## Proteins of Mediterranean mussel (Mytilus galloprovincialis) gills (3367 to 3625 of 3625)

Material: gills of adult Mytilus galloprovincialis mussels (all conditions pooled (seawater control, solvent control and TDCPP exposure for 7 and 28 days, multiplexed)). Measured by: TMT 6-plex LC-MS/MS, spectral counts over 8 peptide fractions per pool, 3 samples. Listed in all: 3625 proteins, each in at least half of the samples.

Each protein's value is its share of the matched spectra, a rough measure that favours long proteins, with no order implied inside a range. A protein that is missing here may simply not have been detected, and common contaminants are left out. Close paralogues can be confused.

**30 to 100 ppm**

| gene | protein name |
| --- | --- |
| AM593_00911 | phospholipase A2 |
| MGAL_10B000266 | Poly(A)-specific ribonuclease PARN |
| MGAL_10B000766 | Uncharacterized protein |
| MGAL_10B002693 | Tetraspanin |
| MGAL_10B003110 | Contactin associated protein-like 2 |
| MGAL_10B005797 | Fibrinogen C-terminal domain-containing protein |
| MGAL_10B007320 | Uncharacterized protein |
| MGAL_10B011767 | Hydroxyacid-oxoacid transhydrogenase |
| MGAL_10B012751 | Lipoxygenase homology domain-containing protein 1 |
| MGAL_10B013729 | Uncharacterized protein |
| MGAL_10B013790 | RING-box protein 1 |
| MGAL_10B013943 | 2,4-dienoyl-CoA reductase, mitochondrial |
| MGAL_10B014273 | Uncharacterized protein |
| MGAL_10B017390 | Lipopolysaccharide-binding protein |
| MGAL_10B018341 | 6-phosphogluconolactonase |
| MGAL_10B020056 | Lysosome membrane protein 2 |
| MGAL_10B021967 | Uncharacterized protein |
| MGAL_10B024421 | WSN domain-containing protein |
| MGAL_10B027337 | Nuclear pore complex protein Nup214 |
| MGAL_10B028685 | Protein sleepless |
| MGAL_10B031889 | Doublecortin domain-containing protein |
| MGAL_10B033272 | Autophagy-related protein 18 |
| MGAL_10B033500 | Uncharacterized protein |
| MGAL_10B038107 | Hypoxia-inducible factor 1-alpha inhibitor (HIF hydroxylase) |
| MGAL_10B041017 | Uncharacterized protein |
| MGAL_10B041587 | Uncharacterized protein |
| MGAL_10B043356 | Xylose isomerase |
| MGAL_10B043752 | VWFA domain-containing protein |
| MGAL_10B047674 | Uncharacterized protein |
| MGAL_10B048666 | 5'-AMP-activated protein kinase, regulatory gamma subunit |
| MGAL_10B048968 | Chromodomain-helicase-DNA-binding protein 1-like |
| MGAL_10B049785 | Thioredoxin domain-containing protein 9 |
| MGAL_10B051676 | Uncharacterized protein |
| MGAL_10B055739 | Plasminogen |
| MGAL_10B056882 | SAM domain-containing protein |
| MGAL_10B057506 | Pre-mRNA-processing factor 39 |
| MGAL_10B058537 | Receptor-type tyrosine-protein phosphatase N |
| MGAL_10B060079 | Centrosomal protein CEP57 |
| MGAL_10B063824 | PITH domain-containing protein |
| MGAL_10B063850 | C1q domain-containing protein |
| MGAL_10B064421 | Splicing factor, arginine/serine-rich 4/5/6 |
| MGAL_10B065066 | YLP motif-containing protein 1 |
| MGAL_10B065445 | Zinc finger protein DZIP1 |
| MGAL_10B066945 | Uncharacterized protein |
| MGAL_10B067487 | RISC-loading complex subunit TARBP2 |
| MGAL_10B068090 | SOWAHA-C winged helix-turn-helix domain-containing protein |
| MGAL_10B070277 | Cep192-like domain-containing protein |
| MGAL_10B070690 | NADH dehydrogenase [ubiquinone] 1 alpha subcomplex assembly factor 4 |
| MGAL_10B073343 | Glutamate-rich WD repeat-containing protein 1 |
| MGAL_10B073495 | Cullin 3 |
| MGAL_10B074565 | Cholesterol 24-hydroxylase |
| MGAL_10B075943 | Ig-like domain-containing protein |
| MGAL_10B079528 | Uncharacterized protein |
| MGAL_10B081877 | MAM domain-containing protein |
| MGAL_10B084082 | Ig-like domain-containing protein |
| MGAL_10B086639 | Isocitrate dehydrogenase |
| MGAL_10B086924 | Transglutaminase 1 |
| MGAL_10B088894 | Spermine oxidase |
| MGAL_10B090261 | SAM domain-containing protein |
| MGAL_10B091077 | DUF19 domain-containing protein |
| MGAL_10B091512 | Dehydrogenase/reductase SDR family member 7 |
| MGAL_10B091842 | Dynein heavy chain, axonemal |
| MGAL_10B094391 | GA-binding protein transcription factor, alpha |
| MT-10 | Metallothionein MT-10 |

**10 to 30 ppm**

| symbol | name |
| --- | --- |
| A2I5C4 | Putative aminopeptidase |
| AM593_06519 | tryptophan--tRNA ligase |
| AM593_06864 | Muscle-specific i protein isoform |
| AM593_09402 | GH29D-like beta-sandwich domain-containing protein |
| MGAL_10B000128 | Uncharacterized protein |
| MGAL_10B000421 | VWFA domain-containing protein |
| MGAL_10B000454 | TIP41-like protein |
| MGAL_10B000678 | Sulfotransferase domain-containing protein |
| MGAL_10B001462 | Tyrosinase |
| MGAL_10B001514 | Acyl-CoA synthetase short-chain family member 3, mitochondrial |
| MGAL_10B003216 | Phospholipase B-like |
| MGAL_10B003321 | Uncharacterized protein |
| MGAL_10B005387 | Acyl-CoA dehydrogenase family member 9 |
| MGAL_10B005421 | Ras-related protein Rab-43 |
| MGAL_10B005636 | Vacuolar protein sorting-associated protein 13A/C |
| MGAL_10B005921 | Uncharacterized protein |
| MGAL_10B006816 | Ellis van creveld syndrome protein 2 |
| MGAL_10B007265 | Uncharacterized protein |
| MGAL_10B007271 | GTP cyclohydrolase 1 |
| MGAL_10B007599 | Kinesin motor domain-containing protein |
| MGAL_10B007692 | Kinesin-like protein |
| MGAL_10B008185 | Glycoprotein-N-acetylgalactosamine 3-beta-galactosyltransferase 1 |
| MGAL_10B008803 | EF-hand domain-containing protein |
| MGAL_10B009048 | Uncharacterized protein |
| MGAL_10B010042 | Heat shock 70 kDa protein 12A |
| MGAL_10B010677 | Arachidonate 5-lipoxygenase |
| MGAL_10B010810 | Cytosolic fatty-acid binding proteins domain-containing protein |
| MGAL_10B011131 | RING-type domain-containing protein |
| MGAL_10B011296 | Microtubule-associated protein |
| MGAL_10B011535 | RNA-binding protein 26 |
| MGAL_10B012670 | G domain-containing protein |
| MGAL_10B013644 | Spermatogenesis-associated protein 1 C-terminal domain-containing protein |
| MGAL_10B014432 | STAM-binding protein |
| MGAL_10B014639 | Uncharacterized protein |
| MGAL_10B015751 | Signal recognition particle receptor subunit alpha |
| MGAL_10B016172 | Small acidic protein |
| MGAL_10B017913 | Dysbindin |
| MGAL_10B018564 | GrpE protein homolog |
| MGAL_10B019030 | non-specific serine/threonine protein kinase |
| MGAL_10B020268 | Tetraspanin |
| MGAL_10B022061 | LHFPL tetraspan subfamily member 3 protein |
| MGAL_10B023019 | Lebercilin domain-containing protein |
| MGAL_10B023659 | alpha-L-fucosidase |
| MGAL_10B023826 | Uncharacterized protein |
| MGAL_10B023888 | Protein TEX261 |
| MGAL_10B024804 | RNA helicase |
| MGAL_10B025167 | ALMS motif domain-containing protein |
| MGAL_10B025236 | Mitochondrial import inner membrane translocase subunit TIM50 |
| MGAL_10B025763 | TBC1 domain family member 31 |
| MGAL_10B027943 | Myosin III |
| MGAL_10B028288 | Ubiquinone biosynthesis protein |
| MGAL_10B028451 | Retinoid-inducible serine carboxypeptidase |
| MGAL_10B028899 | SURF1-like protein |
| MGAL_10B029140 | P-type domain-containing protein |
| MGAL_10B029491 | Flavin-containing monooxygenase |
| MGAL_10B029602 | Metaxin |
| MGAL_10B030056 | LIM zinc-binding domain-containing protein |
| MGAL_10B030166 | Coiled-coil domain-containing protein 12 |
| MGAL_10B030189 | Uncharacterized protein |
| MGAL_10B030363 | Uncharacterized protein |
| MGAL_10B030630 | CUB domain-containing protein |
| MGAL_10B031024 | SMP-30/Gluconolactonase/LRE-like region domain-containing protein |
| MGAL_10B032488 | Uncharacterized protein |
| MGAL_10B032726 | SAM domain-containing protein |
| MGAL_10B032936 | ER membrane protein complex subunit 10 |
| MGAL_10B033821 | Deleted in malignant brain tumors 1 protein |
| MGAL_10B034580 | Uncharacterized protein |
| MGAL_10B035278 | Conodipine-M alpha chain |
| MGAL_10B036946 | CYTH domain-containing protein |
| MGAL_10B037104 | EF-hand domain-containing protein |
| MGAL_10B037432 | Phosducin domain-containing protein |
| MGAL_10B037500 | ATP-binding cassette, subfamily F, member 3 |
| MGAL_10B037651 | Uncharacterized protein |
| MGAL_10B037702 | B box-type domain-containing protein |
| MGAL_10B038269 | Multiple PDZ domain protein |
| MGAL_10B038946 | Malate dehydrogenase, mitochondrial |
| MGAL_10B038950 | Uncharacterized protein |
| MGAL_10B039196 | Kinesin-associated protein 3 |
| MGAL_10B039210 | NadR/Ttd14 AAA domain-containing protein |
| MGAL_10B039825 | Splicing factor, arginine/serine-rich 12 |
| MGAL_10B040087 | Uncharacterized protein |
| MGAL_10B040561 | Msx2-interacting protein |
| MGAL_10B041270 | Pre-mRNA-splicing factor 38 |
| MGAL_10B042295 | PIH1 domain-containing protein 1 |
| MGAL_10B042373 | alpha-L-fucosidase |
| MGAL_10B042612 | Nuclear pore complex protein Nup54 |
| MGAL_10B042757 | Shootin-1 |
| MGAL_10B042924 | C1q domain-containing protein |
| MGAL_10B043058 | GRIP and coiled-coil domain-containing protein 2 |
| MGAL_10B043436 | Nuclear cap-binding protein subunit 2 |
| MGAL_10B043860 | Splicing factor 3B subunit 4 |
| MGAL_10B044159 | Uncharacterized protein |
| MGAL_10B044222 | Chitinase domain-containing protein 1 |
| MGAL_10B044374 | X-ray radiation resistance-associated protein |
| MGAL_10B045498 | RNA helicase |
| MGAL_10B045577 | Proline dehydrogenase |
| MGAL_10B045791 | Prostaglandin E synthase 2 |
| MGAL_10B046883 | Macro domain-containing protein |
| MGAL_10B046988 | Cell wall hydrolase SleB domain-containing protein |
| MGAL_10B047418 | Replication factor A1 |
| MGAL_10B048511 | Peroxisomal carnitine O-octanoyltransferase |
| MGAL_10B048525 | TBC1 domain-containing protein |
| MGAL_10B048816 | BSD domain-containing protein |
| MGAL_10B049162 | Uncharacterized protein |
| MGAL_10B049347 | Charged multivesicular body protein 2B |
| MGAL_10B050041 | Cryptochrome-1 |
| MGAL_10B050175 | Prolyl 4-hydroxylase alpha subunit domain-containing protein |
| MGAL_10B050450 | Transporter |
| MGAL_10B051148 | Kringle domain-containing protein |
| MGAL_10B051288 | Exonuclease 3'-5' domain-containing protein 1 |
| MGAL_10B052644 | Hepatocyte growth factor-regulated tyrosine kinase substrate |
| MGAL_10B052685 | small monomeric GTPase |
| MGAL_10B053738 | Nostrin |
| MGAL_10B054159 | Uncharacterized protein |
| MGAL_10B054281 | Abl interactor |
| MGAL_10B054301 | Oxysterol-binding protein-related protein 5/8 |
| MGAL_10B054793 | Intraflagellar transport protein 22 homolog |
| MGAL_10B055888 | Heat shock 70kDa protein 1/8 |
| MGAL_10B056063 | Spartin |
| MGAL_10B056412 | E3 ubiquitin-protein ligase UBR4 |
| MGAL_10B056533 | Strictosidine synthase conserved region domain-containing protein |
| MGAL_10B056956 | Niemann-Pick C1 protein |
| MGAL_10B057116 | B box-type domain-containing protein |
| MGAL_10B057125 | Corticotropin-releasing factor-binding protein |
| MGAL_10B059201 | Tetratricopeptide repeat protein 8 |
| MGAL_10B059374 | AP2-associated kinase |
| MGAL_10B059785 | PH domain-containing protein |
| MGAL_10B060130 | COMPASS component SWD3 |
| MGAL_10B060522 | Protein phosphatase 1 regulatory subunit 14B |
| MGAL_10B062091 | Coiled-coil domain-containing protein 41 |
| MGAL_10B063120 | Late endosomal/lysosomal adaptor and MAPK and MTOR activator 5 |
| MGAL_10B063715 | Uncharacterized protein |
| MGAL_10B064339 | Mitochondrial import inner membrane translocase subunit TIM16 |
| MGAL_10B065529 | Regucalcin |
| MGAL_10B065592 | Delta-aminolevulinic acid dehydratase |
| MGAL_10B066072 | Nicalin |
| MGAL_10B066481 | Kelch domain-containing protein 8A |
| MGAL_10B066949 | Mitochondrial potassium channel ATP-binding subunit |
| MGAL_10B066963 | SUEL-type lectin domain-containing protein |
| MGAL_10B067282 | alpha-1,2-Mannosidase |
| MGAL_10B067398 | Uncharacterized protein |
| MGAL_10B067766 | Programmed cell death 8 (Apoptosis-inducing factor) |
| MGAL_10B068010 | Peptidyl-prolyl cis-trans isomerase |
| MGAL_10B068148 | Sulfatase N-terminal domain-containing protein |
| MGAL_10B069131 | C-type lectin domain-containing protein |
| MGAL_10B070411 | EKC/KEOPS complex subunit CGI121/TPRKB |
| MGAL_10B071725 | Matrin-type domain-containing protein |
| MGAL_10B072010 | Vascular endothelial growth factor C/D |
| MGAL_10B072936 | Transcription elongation factor SPT6 |
| MGAL_10B073135 | Prolyl 4-hydroxylase |
| MGAL_10B073363 | Leucine-rich repeat-containing protein 72 |
| MGAL_10B073656 | Parafibromin |
| MGAL_10B073815 | Transducin beta-like protein 2 |
| MGAL_10B073907 | Sulfhydryl light chain |
| MGAL_10B073979 | Uncharacterized protein |
| MGAL_10B074980 | DZIP3-like HEPN domain-containing protein |
| MGAL_10B075298 | Uncharacterized protein |
| MGAL_10B075909 | Reverse transcriptase domain-containing protein |
| MGAL_10B076412 | Ribose-phosphate pyrophosphokinase N-terminal domain-containing protein |
| MGAL_10B076775 | Thioredoxin domain-containing protein 10 |
| MGAL_10B077845 | Calcium/calmodulin-dependent serine protein kinase |
| MGAL_10B078612 | Sulfhydryl light chain |
| MGAL_10B078613 | Uncharacterized protein |
| MGAL_10B079592 | Uncharacterized protein |
| MGAL_10B079690 | Sentrin-specific protease 8 |
| MGAL_10B080107 | CARD domain-containing protein |
| MGAL_10B080306 | carbonic anhydrase |
| MGAL_10B080317 | Tudor domain-containing protein 3 |
| MGAL_10B081964 | C-type lectin domain-containing protein |
| MGAL_10B082853 | Uncharacterized protein |
| MGAL_10B084242 | Tripartite motif-containing protein 33 |
| MGAL_10B084370 | L-xylulose reductase |
| MGAL_10B085143 | Uracil-DNA glycosylase |
| MGAL_10B085406 | Mitofusin |
| MGAL_10B086127 | SRCR domain-containing protein |
| MGAL_10B086353 | mitogen-activated protein kinase |
| MGAL_10B087120 | TraB domain-containing protein |
| MGAL_10B087437 | VOC domain-containing protein |
| MGAL_10B087841 | Splicing factor 3B subunit 2 |
| MGAL_10B088162 | Serine/threonine-protein phosphatase 2A regulatory subunit B |
| MGAL_10B088191 | Serine/threonine kinase 17 |
| MGAL_10B088218 | RWD domain-containing protein |
| MGAL_10B089184 | G domain-containing protein |
| MGAL_10B089185 | UBA-like domain-containing protein |
| MGAL_10B089244 | ZP domain-containing protein |
| MGAL_10B090225 | B box-type domain-containing protein |
| MGAL_10B090613 | Uncharacterized protein |
| MGAL_10B091542 | Disease resistance R13L4/SHOC-2-like LRR domain-containing protein |
| MGAL_10B092227B | B box-type domain-containing protein |
| MGAL_10B092284B | non-specific serine/threonine protein kinase |
| MGAL_10B092394A | Uncharacterized protein |
| MGAL_10B093500 | RNA polymerase-associated protein CTR9 |
| MGAL_10B093878 | Paired box protein 2 |
| MGAL_10B094026 | Homeobox protein SIX2 |
| MgC1q17 | Putative C1q domain containing protein MgC1q17 |